## SPRY4 – Protein sprouty homolog 4 in Homo sapiens

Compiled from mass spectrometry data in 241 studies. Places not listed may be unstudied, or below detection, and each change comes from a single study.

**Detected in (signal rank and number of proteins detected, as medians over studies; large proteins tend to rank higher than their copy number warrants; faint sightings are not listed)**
• Ewing sarcoma cells  no. 1200 of 7300 (1 study)
• WM239A cells  no. 1300 of 7200 (1 study)
• RKO cells  no. 1200 of 5900 (7 studies, 730 to 1900)
• MD55A3 cells  no. 1400 of 7700 (1 study)
• DKFZ-BT40 cells  no. 1400 of 5600 (1 study)
• H1299 cells  no. 1700 of 7500 (2 studies, 760 to 2700)
• SW480 cells  no. 2000 of 7400 (6 studies, 1000 to 5000)
• tumor pericytes  no. 1700 of 5600 (1 study)
• MIA PaCa-2 cells  no. 1900 of 6100 (9 studies, middle half 1800 to 2700)
• melanoma tumor  no. 1300 of 2700 (1 study)
• PSN1 cells  no. 2400 of 8900 (1 study)
• A375 cells  no. 2000 of 6000 (13 studies, middle half 790 to 3300)
• BE(2)-C cells  no. 2200 of 7400 (1 study)
• PC-3 cells  no. 2200 of 7200 (6 studies, 1700 to 3300)
• LPS141 cells  no. 2100 of 6600 (1 study)
• CHP-212 cells  no. 1200 of 1900 (1 study)
• SK-N-BE(2) cells  no. 2200 of 6800 (2 studies, 1800 to 2600)
• cancer cell lines  no. 2400 of 7300 (1 study)
• SK-MEL-28 cells  no. 3000 of 11000 (1 study)
• SK-MEL-2 cells  no. 2400 of 6600 (1 study)
• A2780 cells  no. 2600 of 7300 (3 studies, 2500 to 2800)
• MFM223 and MDA-MB-231 cells  no. 2600 of 6900 (1 study)
• Panc-1 cells  no. 2700 of 7200 (4 studies, 2300 to 3100)
• OV231 cells  no. 2700 of 7200 (1 study)
• HepG2 cells  no. 2800 of 7800 (12 studies, middle half 2100 to 4100)
• BT40 cells  no. 2200 of 4600 (1 study)
• 143B cells  no. 2200 of 4500 (1 study)
• ovarian clear cell carcinoma cells  no. 2600 of 6100 (1 study)
• SNU-C5 cells (Homo sapiens with Escherichia coli)  no. 3200 of 9100 (1 study)
• HCT116 cells  no. 2700 of 6000 (23 studies, middle half 2200 to 3400)
• MO3.13 cells  no. 2000 of 3200 (1 study)
• neuroblastoma cells  no. 2200 of 3800 (1 study)
• MDA-MB-231 cells  no. 2600 of 5300 (14 studies, middle half 2200 to 2700)
• skeletal muscle fibers  no. 2000 of 3200 (1 study)
• trophectoderm-like cells  no. 3400 of 8600 (1 study)
• MEL202 R625G-DEG cells  no. 3200 of 7900 (1 study)
• NCI-H2030 cells  no. 2900 of 6200 (1 study)
• Ishikawa cells  no. 2400 of 3900 (1 study)
• SNU-C5 cells  no. 3400 of 8000 (1 study)
• SU.86.86 cells  no. 3400 of 7900 (1 study)
• SK-N-BE(2)-C cells  no. 2700 of 4700 (1 study)
• melanoma  no. 3400 of 7400 (2 studies, 1900 to 4900)
• OCI-AML3 cells  no. 2600 of 4300 (1 study)
• glioma stem cells  no. 3700 of 8500 (2 studies, 2500 to 4900)
• LS1034 cells  no. 3600 of 7900 (1 study)
• fibroblasts (Homo sapiens with Human betaherpesvirus 5)  no. 3300 of 6900 (1 study)
• pancreatic cancer cells  no. 3100 of 5900 (2 studies, 2600 to 3500)
• SK-BR-3 cells  no. 2700 of 4500 (2 studies, 2200 to 3300)
• cholangiocytes  no. 3600 of 7500 (1 study)
• MelJuSo cells  no. 3400 of 6700 (1 study)
• patient-derived glioblastoma cells  no. 2700 of 4100 (1 study)
• OV81.2 cells  no. 3600 of 7200 (1 study)
• NB1 cells  no. 3900 of 8300 (2 studies, 2600 to 5200)
• fibroblasts  no. 3600 of 7000 (2 studies, 3300 to 3900)
• SW1990 cells  no. 3700 of 7000 (1 study)
• HPAF-II cells  no. 3100 of 4900 (1 study)
• cultured adipocytes  no. 3400 of 6000 (1 study)
• iPSC-derived cortical neurons  no. 3000 of 4600 (1 study)
• GP2d cells  no. 3600 of 6700 (1 study)
• DKFZ-BT66 cells  no. 3400 of 5700 (1 study)
• prostate cancer cells  no. 4400 of 9600 (1 study)
• fibroblasts (Homo sapiens with Murine respirovirus)  no. 3900 of 7300 (1 study)
• MDA-MB-231-LM2 cells  no. 3500 of 5600 (1 study)
• VL-17A cells  no. 3700 of 6100 (1 study)
• K029A cells  no. 3800 of 6600 (1 study)
• mesenchymal stem cells  no. 3900 of 6800 (1 study)
• SH-SY5Y cells  no. 4100 of 7500 (5 studies, 3100 to 5600)
• iPSC-derived cardiomyocytes  no. 4500 of 8800 (2 studies, 3400 to 5600)
• renal proximal tubular epithelial cells (Homo sapiens with BK polyomavirus)  no. 4100 of 7500 (1 study)
• renal proximal tubular epithelial cells  no. 4200 of 7500 (1 study)
• A673 cells  no. 3900 of 6300 (1 study)
• iPSC-derived neurons  no. 4300 of 7500 (2 studies, 4200 to 4400)
• N/TERT-1 keratinocytes  no. 4200 of 6900 (1 study)
• induced neurons  no. 4800 of 8700 (2 studies, 4700 to 4900)
• TT cells  no. 4600 of 8100 (1 study)
• HFFF2 cells (Homo sapiens with Human betaherpesvirus 5)  no. 4300 of 6800 (1 study)
• THP-1 macrophages  no. 4400 of 7100 (1 study)
• SUM159PT cells  no. 4400 of 7200 (1 study)
• T-REx-293 cells  no. 4900 of 8900 (1 study)
• cultured cancer cells  no. 4800 of 8300 (1 study)
• KCNR cells  no. 5000 of 8700 (1 study)
• RC-K8 cells  no. 4700 of 7800 (1 study)
• THP-1 macrophages (Homo sapiens with Vaccinia virus)  no. 4500 of 7200 (1 study)
• induced pluripotent stem cells  no. 4700 of 7900 (8 studies, middle half 4300 to 5400)
• HT-1080 cells  no. 4800 of 8200 (1 study)
• SW620 cells  no. 4500 of 6800 (3 studies, 3900 to 5300)
• LM2 cells  no. 4700 of 7400 (1 study)
• MCF10A cells  no. 4700 of 7300 (2 studies, 4500 to 5000)
• HT-29 cells  no. 5100 of 8300 (2 studies, 4500 to 5700)
• K562 cells  no. 4900 of 7700 (6 studies, 3600 to 5600)
• KYSE-270 cells  no. 5200 of 8300 (1 study)
• Huh7 cells  no. 5100 of 8200 (5 studies, 1900 to 6500)
• lentoid bodies  no. 5400 of 8700 (1 study)
• metastatic pancreatic ductal adenocarcinoma tumor  no. 4900 of 7000 (1 study)
• U-87 MG cells  no. 5200 of 7900 (2 studies, 4900 to 5500)
• GSC456 glioblastoma stem cells  no. 4900 of 7000 (1 study)
• embryonic stem cells  no. 5000 of 7200 (3 studies, 3200 to 6000)
• embryoid bodies  no. 6100 of 9500 (1 study)
• foreskin fibroblasts  no. 6300 of 9000 (1 study)
• MDA-MB-468 cells  no. 6900 of 11000 (1 study)
• 1321N1 cells  no. 7200 of 11000 (1 study)

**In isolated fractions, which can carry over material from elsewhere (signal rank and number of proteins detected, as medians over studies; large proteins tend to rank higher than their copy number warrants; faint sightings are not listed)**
• NBL-S cells, plasma membrane  no. 130 of 4800 (1 study)
• SK-N-BE(2)-C cells, plasma membrane  no. 330 of 4900 (1 study)
• neuroblastoma xenograft, plasma membrane  no. 430 of 4300 (1 study)
• SK-N-AS cells, plasma membrane  no. 480 of 4400 (1 study)
• SH-SY5Y cells, plasma membrane  no. 540 of 4600 (1 study)
• NB-EBC1 cells, plasma membrane  no. 850 of 5000 (1 study)
• MDA-MB-231 cells, membranes  no. 890 of 4300 (1 study)
• rhabdomyosarcoma cells, membranes  no. 1000 of 4500 (1 study)
• NGP cells, plasma membrane  no. 1200 of 5500 (1 study)

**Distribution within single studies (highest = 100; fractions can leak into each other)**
• autonomic ganglia cancer cell lines 100, skin cancer cell lines 83, pancreas cancer cell lines 32, ovary cancer cell lines 30, down to biliary tract cancer cell lines 5
• BT-549 cells 100, SK-BR-3 cells 45, HCC1954 cells 36, HCC1937 cells 33, down to HCC70 cells 19
• CAL-51 cells 100, HCC1419 cells 53, SUM149PT cells 42, BT-20 cells 34, down to T47D cells 22
• RKO cells 100, induced pluripotent stem cells 16, HT-29 cells 12
• SK-MEL-1 cells 100, A375 cells 82, SH-4 cells 65, RPMI-7951 cells 8, down to G-361 cells 3
• KOPN-8 cells 100, 697 cells 45, TMD5 cells 33, MHH-CALL-2 cells 30, down to MN-60 cells 5
• SU.86.86 cells 100, TT cells 48, KYSE-270 cells 28, COR-L24 cells 7
• SK-N-AS cells 100, CAL-33 cells 2
• HCT116 cells 100, RPE1 cells 20, HEK293T cells 9, U2OS cells 7
• HepG2 cells 100, SNU-182 cells 34, Huh7 cells 21, SNU-387 cells 17, down to HuH-1 cells 1
• SK-MEL-2 cells 100, LPS141 cells 89, NCI-H2030 cells 51, K562 cells 35, down to NCI-H1975 cells 6
• MIA PaCa-2 cells 100, SW1990 cells 85, PANC-1 cells 43, HPAC cells 37, down to Panc 10.05 cells 13

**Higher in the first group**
• human A375 melanoma cells | TYW2 knockout vs wild type | 1.8× (n=6)
• human A549 lung epithelial cells carrying an ISG15-promoter Renilla reporter (AIR cells) | IFN-beta deltaS13 10x vs mock | 1.8× (n=3)
• human acute myeloid leukaemia cells | TGS1 knockdown vs control shRNA | 2.1× (n=3)
• human ASC/TERT1 adipose-derived mesenchymal stem cells carrying an empty vector | osteogenic induction for 14 days vs growth medium (day 0), mock control cells | 2.8× (n=3)
• chromatin fraction of human BLaER1 cells | 24 h after induction vs uninduced, both DMSO vehicle | 3.5× (n=3)
• human C3A hepatocellular carcinoma cells | 3D culture vs 2D culture | 2.2× (n=3)
• primary human intrahepatic cholangiocytes grown in culture | 3 µM Compound X (18 h) vs DMSO vehicle | 1.7× (n=3)
• CT5-3hTERT cancer-associated fibroblast spheroids | omipalisib vs DMSO | 1.6× (n=3)
• cultured human cells | covalent PIN1 inhibitor CL71 vs DMSO | 1.4× (n=2)
• cultured human cells | FBL knockdown vs scrambled control, 48 h | 1.4× (n=3)
• adipocytes differentiated in culture from stromal vascular fraction cells of human subcutaneous adipose tissue | rosiglitazone vs solvent control | 1.7× (n=7)
• human Hap1 cells | chloroquine vs untreated | 6.6× (n=2)
• human HCT116 colorectal cancer cells | CSC-enriched spheroids in serum-free 3D culture vs adherent parental cells in serum-containing medium | 2.1× (n=3)
• human HEK293 Flp-In T-REx cells with tetracycline-induced KRAS-APEX2 fusion | KRAS G12D vs wild-type KRAS expression | 1.6× (n=3)
• human HEK293 Flp-In T-REx cells with tetracycline-induced KRAS-APEX2 fusion | KRAS G13D vs wild-type KRAS expression | 1.7× (n=3)
• human HEK293 wild-type cells | hypoxia (1% O2, 1 week) vs normoxia (21% O2) | 3.3× (n=3)
• human HFF-1 foreskin fibroblasts | HCMV infection (72 h) vs mock, in wild-type cells | 3.3× (n=4)
• human HFF-1 foreskin fibroblasts | HCMV infection (72 h) vs mock, in ZAP knockout cells | 2.1× (n=4)
• human HFFF-TERT fibroblasts | vaccinia virus 4 h vs 18 h mock | 1.4× (n=3)
• human HFFF-TERT fibroblasts | vaccinia virus 6 h vs 18 h mock | 1.5× (n=3)
• human HFFF-TERT fibroblasts | vaccinia virus 8 h vs 18 h mock | 1.5× (n=3)
• human HFFF-TERT fibroblasts | MG132 (from 2 h after infection) vs no MG132, in vaccinia virus infection at 12 h | 1.4× (n=3)
• human HMC3 microglial cells | narciclasine (24 h) vs DMSO | 2.5× (n=3)
• human HT-1080 cells | PSTK knockout vs wild type | 2.6× (n=5)
• human HT-1080 cells | PSTK knockout vs wild type, both treated with BSO | 3.1× (n=5)
• human HT-29 colorectal adenocarcinoma cells | 50 µM mitragynine (24 h) vs DMSO vehicle | 1.9× (n=5)
• human Huh7 hepatoma cells | SARS-CoV infection (24 h) vs mock | 1.4× (n=3)
• human Huh7 hepatoma cells | 10 mM FAC vs untreated | 2.1× (n=4)
• human Huh7 hepatoma cells | 1 mM FAC with copper vs untreated | 1.5× (n=4)
• human Huh7 hepatoma cells | 10 mM FAC with copper vs untreated | 2.2× (n=4)
• human KOLF2.1J iPSCs differentiated into neurons in culture | day 10 of neuronal differentiation vs undifferentiated iPSCs | 2.2× (n=5)
• human KOLF2.1J iPSCs differentiated into neurons in culture | day 14 of neuronal differentiation vs undifferentiated iPSCs | 2.8× (n=5)
• human KOLF2.1J iPSCs differentiated into neurons in culture | day 21 of neuronal differentiation vs undifferentiated iPSCs | 3.3× (n=5)
• human KOLF2.1J iPSCs differentiated into neurons in culture | day 28 of neuronal differentiation vs undifferentiated iPSCs | 3× (n=5)
• human Ff-I01 iPSCs differentiated into hepatocyte-like cells in 2D culture | day 4 of differentiation vs day 0 iPSCs | 4× (n=2)
• human JMSU1 bladder cancer cells | erdafitinib-resistant vs parental | 3.5× (n=3)
• chronically BRAF-inhibitor adapted human K029A melanoma cells | pitavastatin (24 h) vs DMSO, in LacZ-expressing cells | 1.4× (n=3)
• human K562 cells with SNORD98 gene inactivated | PMA vs untreated, in SNORD98-inactivated cells | 1.6× (n=4)
• human K562 cells with SNORD91A gene inactivated | PMA vs untreated, in SNORD91A-inactivated cells | 1.6× (n=4)
• lysosomes isolated by Lyso-IP from human K562 CRISPRi cells (total lysosomal extract) | ATP6V1E1 knockdown vs non-targeting control | 1.3× (n=3)
• human LNCaP cells grown in charcoal-stripped serum medium | 10 nM R1881 vs ethanol vehicle | quantified only in R1881 (n=3)
• membrane proteins from human lung adenocarcinoma cell lines | CL1-5 cell line vs CL1-0 cell line | 2.1× (n=3)
• cytosolic fraction of human MB135 myoblasts with inducible PABPN1 Ala16 | doxycycline-induced expanded PABPN1 (Ala16) vs vehicle | 1.8× (n=3)
• human MCF10A cells | TGF-β1 (10 days) vs untreated | 1.5× (n=2)
• human MDA-MB-231 triple-negative breast cancer cells | TR-57 (150 nM, 48 h) vs DMSO vehicle | 3× (n=11)
• human MIA PaCa-2 pancreatic cancer cells | JPH203 vs untreated | 1.4× (n=3)
• human MO3.13 oligodendroglial cell line | PMA (96 h) vs untreated | 1.7× (n=3)
• human MO3.13 oligodendroglial cell line | PMA vs untreated | 1.9× (n=3)
• human OCI-AML3 acute myeloid leukemia cells with doxycycline-induced sgRNA expression | ALAS1 sgRNA vs scrambled sgRNA, 6 days after doxycycline | 1.7× (n=4)
• human OVCAR3 ovarian cancer cells | wheldone (1 µM, 24 h) vs DMSO | 2.6× (n=3)
• human pancreatic ductal adenocarcinoma cells | sotorasib plus JWJ-01-306 vs sotorasib alone (5 days) | 1.6× (n=3)
• pancreatic cells differentiated in vitro from human embryonic stem cell line HUES8 | day 59 duct-like organoids vs day 13 pancreatic progenitors | 1.6× (n=3)
• human PaTu-8988T pancreatic cancer cells | 5 uM brequinar (24 h) vs DMSO | 1.6× (n=3)
• human PC3 prostate cancer cells vs human RWPE-1 benign prostate epithelial cells | PC3 prostate cancer cells vs benign RWPE-1 cells, both in MEM | quantified only in PC3 (n=3)
• human RD-ES Ewing sarcoma cells with doxycycline-inducible EWSR1-FLI1 shRNA | doxycycline-induced EWSR1-FLI1 knockdown vs untreated | 5.7× (n=3)
• in vitro differentiated human SGBS adipocytes | 10 µM TBBPA vs DMSO (4 days) | 1.5× (n=4)
• in vitro differentiated human SGBS adipocytes | 10 µM TCBPA vs DMSO (4 days) | 1.6× (n=4)
• human SH-SY5Y neuroblastoma cells | retinoic acid then retinoic acid plus TPA in 10% FBS for 6 days vs undifferentiated | 2.4× (n=3)
• human SH-SY5Y neuroblastoma cells | retinoic acid then retinoic acid plus TPA in 3% FBS for 6 days vs undifferentiated | 2.2× (n=3)
• human SK-N-BE2 neuroblastoma cells | VZV infection (22 h) vs uninfected | 1.8× (n=4)
• human U251 glioblastoma cells under continuous temozolomide treatment | temozolomide for 3 days vs untreated | 2.1× (n=5)
• human U251 glioblastoma cells under continuous temozolomide treatment | temozolomide for 6 days vs untreated | 5.4× (n=5)
• human U251 glioblastoma cells under continuous temozolomide treatment | temozolomide for 10 days vs untreated | 3.8× (n=5)
• human U251 glioblastoma cells under continuous temozolomide treatment | temozolomide for 13 days vs untreated | 1.9× (n=5)
• human U251 glioblastoma cells under continuous temozolomide treatment | temozolomide for 21 days vs untreated | 3.3× (n=5)
• human VL-17A cells (HepG2 derivative overexpressing alcohol dehydrogenase and CYP2E1) | 100 mM ethanol for 48 h vs untreated | 3.5× (n=5)
• human WERI-RB1 retinoblastoma cells | etoposide-resistant WERI-ETOR vs parental WERI-RB1 | quantified only in WERI-ETOR (n=5)

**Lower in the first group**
• human A375 melanoma cells | riboflavin-deficient vs 1 µM riboflavin medium, 144 h | 1.8× (n=5)
• BRAF-inhibitor-resistant human A375R melanoma cells selected with PLX4032 vs human A375 melanoma cells | BRAF-inhibitor-resistant A375R vs parental A375, both DMSO-treated | 2.9× (n=4)
• human A549 lung adenocarcinoma cells | bleomycin (60 ug/mL, 72 h) vs DMSO control | 1.6× (n=5)
• embryoid bodies differentiated from human HS980 embryonic stem cells vs human HS980 embryonic stem cells | embryoid body differentiation vs undifferentiated stem cells | 1.6× (n=3)
• patient-derived GNS166 glioma stem cells cultured as adherent neural stem cell cultures | 5 µM FRB56 vs untreated | 1.6× (n=4)
• human HCT116 colorectal cancer cells | BRG1 knockout after 8 months vs early time point | 1.7× (n=2)
• human HepG2 cells | simvastatin (25 µM, 48 h) vs vehicle control | quantified only in control (n=3, technical repeats)
• proliferative early-passage human IMR90 lung fibroblasts | DMAG-17 (3 days) vs untreated | 2.2× (n=3)
• induced hepatocytes differentiated from human iPSCs in culture vs human induced pluripotent stem cells | induced hepatocytes vs iPSCs, both control | quantified only in iPSC control (n=5)
• H9 human embryonic stem cells differentiating into induced neurons by NGN2 induction | day 1 vs day 0 of neuronal differentiation | 1.8× (n=2)
• H9 human embryonic stem cells differentiating into induced neurons by NGN2 induction | day 2 vs day 0 of neuronal differentiation | 5× (n=2)
• H9 human embryonic stem cells differentiating into induced neurons by NGN2 induction | day 4 vs day 0 of neuronal differentiation | 12× (n=2)
• H9 human embryonic stem cells differentiating into induced neurons by NGN2 induction | day 6 vs day 0 of neuronal differentiation | 4.9× (n=2)
• H9 human embryonic stem cells differentiating into induced neurons by NGN2 induction | day 8 vs day 0 of neuronal differentiation | 1.8× (n=2)
• decellularized extracellular matrix deposited by iPSC-derived cardiac fibroblasts | pro-fibrotic conditions (no bFGF, higher seeding density) vs control (bFGF) | 3.1× (n=3)
• human induced pluripotent stem cells differentiated into keratinocytes in culture | day 17 of differentiation vs day 0 | quantified only in Day 0 (n=5)
• human KOLF2.1J iPSCs differentiated into neurons in culture | day 3 of neuronal differentiation vs undifferentiated iPSCs | 2.5× (n=5)
• human Ff-I01 iPSCs differentiated into hepatocyte-like cells in 2D culture | day 9 of differentiation vs day 0 iPSCs | 2.6× (n=3)
• human Ff-I01 iPSCs differentiated into hepatocyte-like cells in 2D culture | day 11 of differentiation vs day 0 iPSCs | 5× (n=3)
• human Ff-I01 iPSCs differentiated into hepatocyte-like cells in 2D culture | day 13 of differentiation vs day 0 iPSCs | 5.7× (n=3)
• human Ff-I01 iPSCs differentiated into hepatocyte-like cells in 2D culture | day 21 of differentiation vs day 0 iPSCs | 5.2× (n=3)
• human K029A melanoma cells | pitavastatin plus GGPP vs pitavastatin alone, in BRAF-inhibitor resistant cells | 1.4× (n=3)
• immortalized human KM155C25 skeletal muscle satellite cells | differentiation day 2 (48 h) vs proliferating myoblasts (day -1) | 1.3× (n=3)
• human MDA-MB-231 breast cancer cells | actinomycin D (18 h) vs untreated | 1.6× (n=5)
• human NB1 neuroblastoma cells | ALKAL2 with lorlatinib vs ALKAL2 alone, 24 h | 1.4× (n=2)
• human PANC-1 pancreatic cancer cells | RMC-7977 (24 h) vs DMSO | 2.4× (n=3)
• human PANC-1 pancreatic cancer cells | RMC-7977 (168 h) vs DMSO | 7.6× (n=3)
• human pancreatic ductal adenocarcinoma cells | sotorasib (3 days) vs DMSO | 5.5× (n=3)
• human pancreatic ductal adenocarcinoma cells | sotorasib (5 days) vs DMSO | 5× (n=3)
• human RKO colon carcinoma cells | vemurafenib-resistant vs vemurafenib-sensitive parental cells | 1.8× (n=7)
• human SKBR3 cells | cysteine-free medium vs complete medium (24 h) | 2.7× (n=4)
• human T-5H-FC#1 myxoid liposarcoma model cells transduced with lentiviral shRNA, grown as adherent monolayer cultures | GPX1 shRNA knockdown vs non-targeting control shRNA | 3× (n=3)
• PMA-differentiated human THP-1 macrophages | MVA infection with cytosine arabinoside (12 h) vs mock-infected (12 h) | 1.3× (n=2)
• PMA-differentiated human THP-1 macrophages | heat-inactivated MVA (12 h) vs mock-infected (12 h) | 1.3× (n=2)
• human naive pluripotent stem cells differentiated in 2D culture toward trophectoderm | 2% DMSO vs N2B27 medium without DMSO | 9.7×
• human UM-Chor1 chordoma cells expressing Cas9 | TBXT-inhibiting DARPin D4 vs control DARPin E3_5, both with non-targeting sgRNA | quantified only in control (n=3)

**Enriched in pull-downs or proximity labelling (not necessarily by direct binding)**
• streptavidin pull-downs from human A2780 ovarian cancer cells expressing mycBirA* | mycBirA*-Rab11a vs mycBirA* alone | quantified only in Rab11a (n=4)
• streptavidin pull-downs from human A2780 ovarian cancer cells expressing mycBirA* | mycBirA*-Rab25 vs mycBirA* alone | quantified only in Rab25 (n=4)
• PhastID proximity-labeling streptavidin pull-downs from human A549 cells | wild-type KRAS PhastID pull-down vs no-bait control | 30× (n=3)
• PhastID proximity-labeling streptavidin pull-downs from human A549 cells | KRAS G12C PhastID pull-down vs no-bait control | 50× (n=3)
• PhastID proximity-labeling streptavidin pull-downs from human A549 cells | KRAS G12D PhastID pull-down vs no-bait control | 50× (n=3)
• PhastID proximity-labeling streptavidin pull-downs from human A549 cells | KRAS G12V PhastID pull-down vs no-bait control | 19× (n=3)
• streptavidin pull-downs from human cells with doxycycline-induced NRAS Q61R expression after 14 days of senescence induction | 673A-MA probe pull-down vs DMSO no-probe control | 6.6× (n=4)
• streptavidin pull-downs from a human pancreatic cell line (KP4, Suit-2 or h6c7) expressing BirA* constructs | BirA*-KRasG12V pull-down vs BirA* alone, cells on plastic dishes | quantified only in KRas plastic (n=3)
• streptavidin-enriched proteins from human SJSA-1 cells photo-crosslinked with clickable probes | probe 2 vs Navtemadlin alone without probe | quantified only in Probe 2 (n=4)
• biotin-neutravidin enrichments of photo-crosslinked, clicked proteins from human SJSA-1 osteosarcoma cells | probe PP-2 vs parent compound without probe | quantified only in probe (n=4)

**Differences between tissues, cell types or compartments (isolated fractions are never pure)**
• Homo sapiens | HepG2 cells vs PH5CH hepatocytes | 8.2× higher (n=3)
• extracellular vesicles from human MDA-MB-231 breast cancer cells | MoVes vs small EVs | 1.7× lower (n=3)
• Homo sapiens | RKO cells vs iPSCs | 6.4× higher (n=3)

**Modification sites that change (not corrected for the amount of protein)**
• S104 phosphorylation (Q9C004): human pancreatic ductal adenocarcinoma cells | copanlisib plus subasumstat (24 h) vs vehicle control (24 h) | 2.6× higher (n=3)
• S125 phosphorylation (Q9C004): human NCI-H358 lung cancer cells | MRTX1257 (24 h) vs DMSO | 1.4× lower (n=4)
• S125 phosphorylation (Q9C004): human HaCaT cells | 10% serum (10 min) vs untreated | 4.3× lower (n=4)
• S125 phosphorylation (Q9C004): human ML-1 cells | 10% serum (10 min) vs untreated | 1.8× lower (n=4)
• S125 phosphorylation (Q9C004): differentiated human SGBS adipocytes at day 12 | 2 µM rosiglitazone vs solvent control | 3.1× higher (n=4)
• S280 phosphorylation (Q9C004): human OVCAR5 ovarian cancer cells | cisplatin for 24 h vs untreated, V5-CT45 cells | 2.9× lower (n=4)
• Y52 phosphorylation (Q9C004): human BT-474 cells | 10% serum (10 min) vs untreated | 1.6× lower (n=4)
• Y52 phosphotyrosine (Q9C004): orthotopic xenograft tumours of human HPAF-II pancreatic cancer cells in NSG mice | ETC-159 (56 h) vs vehicle | 2× higher (n=5)